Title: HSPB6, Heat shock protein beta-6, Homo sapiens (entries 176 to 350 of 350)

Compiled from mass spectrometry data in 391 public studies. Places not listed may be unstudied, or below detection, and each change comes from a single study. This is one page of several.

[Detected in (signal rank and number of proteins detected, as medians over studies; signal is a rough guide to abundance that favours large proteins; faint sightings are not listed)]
dental pulp stem cells; #2200 of 4400 (1 study)
spleen; #2000 of 3200 (1 study)
ovarian tumor; #3000 of 7300 (3 studies, 2200 to 3800)
testis; #2700 of 5700 (1 study)
amniotic fluid cells; #1900 of 2700 (1 study)
Burkitt lymphoma tumor; #2500 of 4900 (1 study)
middle temporal gyrus; #2100 of 3200 (1 study)
olfactory neuroepithelial cells; #2000 of 2900 (1 study)
nasal mucosa; #2400 of 4000 (1 study)
olfactory mucosa; #2200 of 3300 (1 study)
craniopharyngioma; #2300 of 3600 (1 study)
hippocampus; #2500 of 4200 (3 studies, 2500 to 2600)
pancreatic neuroendocrine neoplasm; #3300 of 7000 (1 study)
cerebral cortex; #2700 of 4600 (2 studies, 2400 to 3100)
1321N1 cells; #4200 of 11000 (1 study)
CA1 region of hippocampus; #3000 of 5300 (1 study)
perirhinal cortex; #2900 of 4900 (1 study)
frontal cortex; #2700 of 4100 (3 studies, 930 to 4100)
TIG-3 cells; #3400 of 6700 (1 study)
granulosa cells; #2800 of 4600 (1 study)
tumor pericytes; #3100 of 5600 (1 study)
MRC-5 cells (Homo sapiens with Simian adenovirus Y25 with Severe acute respiratory syndrome coronavirus 2); #3200 of 5900 (1 study)
BJ-5ta cells; #3400 of 6400 (1 study)
peripheral blood mononuclear cells; #3500 of 6600 (1 study)
vertebra bone marrow; #3300 of 5400 (1 study)
head and neck squamous cell carcinoma tumor; #4300 of 9200 (1 study)
U-87 MG cells; #4000 of 7900 (2 studies, 2300 to 5600)
entorhinal cortex; #3100 of 4800 (1 study)
HFFF-TERT fibroblasts; #3800 of 6900 (2 studies, 3400 to 4300)
brain endothelial cells; #4300 of 8500 (1 study)
HFFF-TERT fibroblasts (Homo sapiens with human cytomegalovirus); #3600 of 5800 (1 study)
pelvis; #3500 of 5400 (1 study)
tumor; #3800 of 6200 (1 study)
HFFF-TERT fibroblasts (Homo sapiens with Human betaherpesvirus 5); #4200 of 7000 (2 studies, 4000 to 4300)
HFFF-TERT fibroblasts (Homo sapiens with Vaccinia virus); #4200 of 6900 (2 studies, 3900 to 4400)
blood outgrowth endothelial cells; #4800 of 8300 (1 study)
kidney endothelial cells; #4800 of 8500 (1 study)
SH-SY5Y cells; #4400 of 6800 (2 studies, 4300 to 4500)
iPSC-derived macrophages; #5100 of 9100 (1 study)
valve interstitial cells; #4700 of 7600 (1 study)
medulloblastoma tumor; #4900 of 8300 (1 study)
mesangial cells; #4500 of 6800 (1 study)
HUVEC; #5200 of 8900 (2 studies, 5000 to 5400)
HFFF2 cells (Homo sapiens with Human betaherpesvirus 5); #4500 of 6800 (1 study)
colon goblet cells; #4600 of 6800 (1 study)
cardiac endothelial cells; #5100 of 8400 (1 study)
medulloblastoma; #4900 of 7700 (2 studies, 4900 to 5000)
endothelial colony forming cells; #5600 of 8300 (1 study)
prefrontal cortex; #5800 of 8500 (1 study)
lung endothelial cells; #5900 of 8500 (1 study)

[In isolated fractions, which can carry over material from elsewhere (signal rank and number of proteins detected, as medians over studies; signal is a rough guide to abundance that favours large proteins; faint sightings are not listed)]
IMR-90 cells, soluble fraction; #34 of 7100 (1 study)
engineered vascular tissue, ECM-enriched extract (guanidine); #150 of 7800 (1 study)
engineered vascular tissue, soluble extract; #240 of 8100 (1 study)
breast adipose tissue, extracellular vesicles; #170 of 2300 (1 study)
pancreatic stellate cells, culture medium; #170 of 2100 (1 study)
adipocytes, culture medium; #180 of 1600 (1 study)
retina, lysis buffer extract; #330 of 4400 (1 study)
fibroblasts, mitochondria-enriched membranes; #310 of 3100 (1 study)
IMR-90 cells, insoluble fraction; #570 of 7300 (1 study)
aorta, anion exchange late peak; #290 of 1700 (1 study)
aorta, heparin cation exchange peak; #340 of 1900 (1 study)
aorta, whole extract; #300 of 1200 (1 study)
retina, RIPA buffer extract; #590 of 4600 (1 study)
stomach, ultrafiltrate below 10 kDa; #430 of 1700 (1 study)
spinal cord, synaptoneurosomes; #910 of 5500 (1 study)
cerebral cortex, microvessels; #1200 of 6100 (1 study)
foreskin fibroblasts, cytoplasm; #1400 of 5900 (1 study)
fibroblasts, cytosol (Homo sapiens with Murine respirovirus); #1600 of 5900 (1 study)
fibroblasts, cytosol; #1800 of 6100 (1 study)

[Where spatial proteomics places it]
cytosol; NCI-H1975 cells, SGBS adipocytes, SGBS preadipocytes
cytoplasm; MRC-5 cells, fibroblasts

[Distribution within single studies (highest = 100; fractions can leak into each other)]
pleura cancer cell lines 100, autonomic ganglia cancer cell lines 5, central nervous system cancer cell lines 2, soft tissue cancer cell lines 2, down to endometrium cancer cell lines 1
hepatic stellate cells 100, liver sinusoidal endothelial cells 15
foreskin fibroblasts 100, 2102Ep cells 6
adipocytes 100, white adipose tissue 70, stromal vascular fraction 8
NCI-H1975 cells 100
NCI-H1975 cells culture medium 100
pancreatic stellate cells 100, PANC-1 and stellate cell co-culture 31
pancreatic stellate cells 100, PANC-1 and stellate cell co-culture 28
gastric tumor stroma 100, gastric tumor tissue immune cells 12

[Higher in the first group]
6 Gy irradiation (48 h) vs untreated, in PBRM1 knockout cells [human 1BR3-hTERT immortalized fibroblasts]: 1.4× (n=2)
long-term zinc treatment vs untreated [human 22Rv1 prostate cancer cells]: 1.7× (n=3)
22Rv1 prostate cancer cells vs benign RWPE-1 cells, both in MEM [human 22Rv1 prostate cancer cells vs human RWPE-1 benign prostate epithelial cells]: quantified only in 22Rv1 (n=3)
PTGES3 CRISPRi knockdown vs control sgRNA [human 22Rv1 prostate cancer cells expressing CRISPRi]: 1.5× (n=3)
dBET6-resistant vs parental [human A1847 ovarian cancer cells]: 5.7× (n=4)
thalidomide-degrader-resistant vs parental [human A1847 ovarian cancer cells]: 6.5× (n=4)
term vs second trimester gestation [extracellular vesicles isolated from human amniotic fluid]: 3.5× (n=6)
osteogenic induction for 14 days vs growth medium (day 0), mock control cells [human ASC/TERT1 adipose-derived mesenchymal stem cells carrying an empty vector]: 4.1× (n=3)
osteogenic induction for 14 days vs growth medium (day 0), control shRNA cells [human ASC/TERT1 adipose-derived mesenchymal stem cells carrying a control shRNA vector]: 3.4× (n=3)
conversion into adipocyte-like cells vs non-converted fibroblasts [normal human dermal fibroblasts cultured in vitro]: 2.2× (n=6)
Barrett's esophagus vs normal esophagus [esophageal biopsies from humans]: 2.8× (n=5)
Inflachromene (5 days) vs untreated [proliferative early-passage human IMR90 lung fibroblasts]: 2.3× (n=3)
serum starvation (0.01% FBS, 1 day) vs complete medium [proliferative early-passage human IMR90 lung fibroblasts]: 1.7× (n=3)
Ngn2-induced neurons (18 days) vs hiPSCs [human hiPSC-derived Ngn2-induced neurons vs human hiPSCs]: 4× (n=2)
day 60 vs day 5 of maturation, wild type [human iPSC-derived cardiomyocytes]: quantified only in WT day 60 flat (n=3)
diabetic kidney disease vs non-diseased kidney [formalin-fixed paraffin-embedded kidney explant tissue from humans]: 2.4× (n=5)
lymphocyte-rich hepatocellular carcinoma vs adjacent normal tissue [formalin-fixed paraffin-embedded liver tissue from patients with hepatocellular carcinoma]: 3.3× (n=13)
severe alcohol-related hepatitis vs healthy liver [RIPA-soluble protein fraction of human liver tissue]: 6.9× (n=11)
alcohol-related cirrhosis vs healthy liver [RIPA-soluble protein fraction of human liver tissue]: 5.5× (n=11)
IGF1 supplementation vs none, day 5 of differentiation [primary human myotubes differentiated in culture from skeletal muscle myoblasts in serum-free medium]: 2.3× (n=4)
IGF1 supplementation vs none, day 8 of differentiation [primary human myotubes differentiated in culture from skeletal muscle myoblasts in serum-free medium]: 3.5× (n=4)
IGF1 supplementation vs none, day 9 of differentiation [primary human myotubes differentiated in culture from skeletal muscle myoblasts in serum-free medium]: 3.8× (n=4)
IGF1 supplementation vs none, day 10 of differentiation [primary human myotubes differentiated in culture from skeletal muscle myoblasts in serum-free medium]: 4.1× (n=4)
day 10 vs day 1 of differentiation, with IGF1 [primary human myotubes differentiated in culture from skeletal muscle myoblasts in serum-free medium]: 2.9× (n=4)
HFrEF without right ventricular dysfunction vs non-failing donor hearts [right ventricular myocardium of human hearts]: 2.1× (n=10)
HFrEF with right ventricular dysfunction vs non-failing donor hearts [right ventricular myocardium of human hearts]: 2.2× (n=10)
8 weeks of resistance training vs before training, type II fibers [pooled type II muscle fibers from skeletal muscle of men]: 1.7× (n=12)
8 weeks of resistance training vs before training, type II fibers [pooled type II muscle fibers from skeletal muscle of women]: 1.9× (n=12)
leiomyosarcoma vs undifferentiated pleomorphic sarcoma [formalin-fixed paraffin-embedded soft tissue sarcoma tumours from patients]: 5.8× (n=10)
early-onset Alzheimer's disease vs age-matched cognitively unimpaired younger controls [post-mortem middle temporal lobe grey matter from human donors]: 2.5× (n=11)
late-onset Alzheimer's disease vs age-matched cognitively unimpaired older controls [post-mortem middle temporal lobe grey matter from human donors]: 1.5× (n=31)
Sertoli cell only syndrome vs obstructive azoospermia with normal spermatogenesis [formalin-fixed paraffin-embedded testis biopsies from men with azoospermia]: 2.8× (n=9)
CKD stage 5 vs healthy controls [urine of adult people]: 8.8× (n=6)
CKD stage 5 vs CKD stage 1 [urine of adult people]: 8.2× (n=9)
MS chronic inactive lesion vs control white matter [laser-microdissected formalin-fixed post-mortem human brain tissue]: 13× (n=3)

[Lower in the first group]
triple-negative breast tumor vs matched adjacent non-tumor tissue [surgically resected breast tissue from patients with triple-negative breast cancer]: 19× (n=9)
primary colorectal carcinoma vs normal adjacent mucosa [colon tissue of patients with metastatic colorectal cancer]: 15× (n=4)
colorectal cancer tumor vs adjacent normal tissue [colon tissue from colorectal cancer patients]: 9.3× (n=45)
colorectal adenocarcinoma vs matched benign colonic mucosa [colorectal adenocarcinoma tissue of colorectal cancer patients vs colonic mucosa of colorectal cancer patients]: 4.6× (n=15)
rosiglitazone vs solvent control [adipocytes differentiated in culture from stromal vascular fraction cells of human subcutaneous adipose tissue]: 2.3× (n=7)
neoplastic parenchyma vs histologically healthy acinar parenchyma [microdissected parenchymal regions of pancreas from pancreatic ductal adenocarcinoma patients]: 1.6× (n=9)
TGFB1 (10 ng/mL, 48 h) vs untreated [human HCCLM3 hepatocellular carcinoma cells]: 1.5× (n=3)
HCMV infection (48 h) vs mock, in wild-type cells [human HFF-1 foreskin fibroblasts]: 2.2× (n=4)
HCMV infection (72 h) vs mock, in wild-type cells [human HFF-1 foreskin fibroblasts]: 5.2× (n=4)
HCMV infection (48 h) vs mock, in ZAP knockout cells [human HFF-1 foreskin fibroblasts]: 1.5× (n=4)
HCMV infection (72 h) vs mock, in ZAP knockout cells [human HFF-1 foreskin fibroblasts]: 2.9× (n=4)
MVA infection (8 h) vs mock-infected [human HFFF-TERT telomerase-immortalised foreskin fibroblasts]: 1.4× (n=2)
MVA infection with cytosine arabinoside (18 h) vs mock-infected [human HFFF-TERT telomerase-immortalised foreskin fibroblasts]: 1.4× (n=2)
iPSC 201B7 vs parental dermal fibroblasts [human induced pluripotent stem cells 201B7 vs human dermal fibroblasts HDF1388 in culture]: 310× (n=3)
aneurysm tissue without thrombus vs control aorta [infrarenal abdominal aorta tissue from human adults]: 4.1× (n=5)
hepatocellular carcinoma vs intrahepatic cholangiocarcinoma on normal liver [fresh-frozen tumour tissue from patients with liver or bile duct cancers]: 6× (n=6)
liver metastasis vs normal adjacent colon mucosa [liver tissue of patients with metastatic colorectal cancer vs colon tissue of patients with metastatic colorectal cancer]: 18× (n=4)
squamous cell carcinoma vs adenocarcinoma [early-stage non-small cell lung cancer tumours]: 1.4× (n=32)
large cell carcinoma vs adenocarcinoma [early-stage non-small cell lung cancer tumours]: 1.6× (n=22)
prostate cancer (all five grades pooled) vs benign prostatic hyperplasia [prostate tissue from men after radical prostatectomy]: 1.5× (n=5)
psoriatic lesional skin vs healthy skin [skin biopsies of human volunteers and psoriasis patients]: 3.4× (n=5)
7 days after wounding vs 1 day after wounding [full-thickness skin biopsies from leg wounds of healthy older adults]: 1.7× (n=14)
reconditioning with whole blood vs decellularized [tissue-engineered human veins]: 1.4× (n=15)

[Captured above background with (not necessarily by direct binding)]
PLIN1-APEX2 labeling vs negative control without H2O2, both with forskolin [neutravidin pull-downs of biotinylated proteins from human adipocytes differentiated in culture from adipose-derived progenitor cells]: 5.8× (n=3)
IFNAR1-TurboID vs Lyn11-GFP-TurboID, both with IFN-α2 for 60 min [streptavidin pull-downs of biotinylated proteins from human MRC-5/hTERT lung fibroblasts expressing TurboID fusions]: quantified only in IFNAR1 60 min (n=3)
STAT1-TurboID vs TurboID-GFP, no IFN-α2 [streptavidin pull-downs of biotinylated proteins from human MRC-5/hTERT lung fibroblasts expressing TurboID fusions]: 2.5× (n=3)
STAT1-TurboID vs TurboID-GFP, both with IFN-α2 for 20 min [streptavidin pull-downs of biotinylated proteins from human MRC-5/hTERT lung fibroblasts expressing TurboID fusions]: 2.5× (n=3)
STAT1-TurboID vs TurboID-GFP, both with IFN-α2 for 120 min [streptavidin pull-downs of biotinylated proteins from human MRC-5/hTERT lung fibroblasts expressing TurboID fusions]: 2.3× (n=3)
3D spheres enriched for cancer stem cells vs adherent 2D culture [primary high-grade serous ovarian cancer cells derived from patient ascites and cultured ex vivo]: 3.7× (n=10)
anti-TBC1D4 pull-down (basal) vs control IgG [anti-TBC1D4 immunoprecipitates from human skeletal muscle]: 2.4× (n=4)
anti-TBC1D4 pull-down (insulin-stimulated) vs control IgG [anti-TBC1D4 immunoprecipitates from human skeletal muscle]: 2.9× (n=4)

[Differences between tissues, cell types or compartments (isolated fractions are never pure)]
embryonal carcinoma cells vs foreskin fibroblasts [Homo sapiens]: 15× lower (n=3)
primary adipocytes vs stromal vascular fraction [Homo sapiens]: 12× higher (n=7)
cancer-associated fibroblasts vs cancer cell lines [Homo sapiens]: 140× higher (n=3)
cultured fibroblasts vs cultured keratinocytes [Homo sapiens]: quantified only in fibroblasts (n=5)
embryonic stem cells vs foreskin fibroblasts [Homo sapiens]: quantified only in Fibroblasts (n=3)
FOXJ1-positive vs FOXJ1-negative epithelium [laser-microdissected epithelial cells from human fallopian tube lesions and high-grade serous carcinoma]: 1.6× lower (n=25)
fibroblastic foci vs IPF alveoli [laser-capture microdissected formalin-fixed lung tissue from humans]: 7.7× higher (n=12)
nuclear vs cytoplasmic fraction, mock-infected [Homo sapiens foreskin fibroblasts]: 3.6× lower (n=3)
tumor cell regions vs cancer-associated fibroblast regions [Homo sapiens]: quantified only in CAFs (n=3)
hepatic stellate cells vs hepatocytes [Homo sapiens]: quantified only in Stellate cells (n=3)
HepG2 cells vs PH5CH hepatocytes [Homo sapiens]: quantified only in PH5CH (n=3)
HLE cells vs PH5CH hepatocytes [Homo sapiens]: quantified only in PH5CH (n=3)
blood vessels vs alveoli [laser-microdissected formalin-fixed paraffin-embedded lung sections from people with idiopathic pulmonary fibrosis]: 5.8× higher (n=3)
stroma vs tumor epithelium [Homo sapiens]: 18× higher (n=15)
PC3 vs 22RV1 cells, both vehicle controls in full medium [Homo sapiens]: 220× lower (n=2)
type II vs type I fibers, before training [Homo sapiens skeletal muscle]: 2.4× lower (n=12)
type II vs type I fibers, before training [Homo sapiens skeletal muscle]: 2.2× lower (n=12)
fast-twitch vs slow-twitch fibers, before training [Homo sapiens skeletal muscle fibers]: 2.5× lower (n=5)
tumor cell compartment vs stroma compartment, primary tumor [Homo sapiens]: quantified only in Primary stroma (n=12)
fibroblast-like synoviocytes vs mesenchymal stromal cells [Homo sapiens]: 9× higher (n=5)
type 2 vs type 1 fibres, before training [Homo sapiens]: 3.2× lower (n=4)
whole adipose tissue vs stromal vascular fraction [Homo sapiens]: 8.5× higher (n=7)

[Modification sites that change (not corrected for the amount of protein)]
S16 phosphorylation (O14558): monkeypox virus infection (12 h) vs mock [human foreskin fibroblast HFF-1 cells]: 5.4× higher (n=5)
S16 phosphorylation (O14558): monkeypox virus infection (24 h) vs mock [human foreskin fibroblast HFF-1 cells]: 2.8× higher (n=5)
S16 phosphorylation (O14558): DYRK1A(WT)-SFB overexpression vs parental [human RPE-1 retinal pigment epithelial cells]: 2.1× higher (n=4)
S16 phosphorylation (O14558): kinase-dead DYRK1A(K188R)-SFB vs wild-type DYRK1A-SFB overexpression [human RPE-1 retinal pigment epithelial cells]: 1.4× lower (n=4)
S16 phosphorylation (O14558): 2 µM rosiglitazone vs solvent control [differentiated human SGBS adipocytes at day 12]: 7× higher (n=4)
S16 phosphorylation (O14558): differentiated adipocytes (solvent) vs preadipocytes [differentiated human SGBS adipocytes at day 12 vs human SGBS preadipocytes]: 4.3× lower (n=4)
S23 phosphorylation (O14558): 10% serum (10 min) vs untreated [human cardiac myocytes (HCM) in culture]: 600× higher (n=4)